# At5g52320, CYP96A4 in Arabidopsis thaliana [AT5G52320]

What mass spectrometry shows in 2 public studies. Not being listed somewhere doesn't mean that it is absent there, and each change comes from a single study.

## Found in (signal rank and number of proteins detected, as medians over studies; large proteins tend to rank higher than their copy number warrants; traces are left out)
• leaf epidermis (Arabidopsis thaliana with Fusarium graminearum)	rank 870 of 3600 (1 study)
• leaf epidermis	rank 990 of 3700 (1 study)

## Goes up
• snap33-1 mutant vs wild type, in 12-day-old Arabidopsis thaliana seedlings: 2.6-fold (n=3)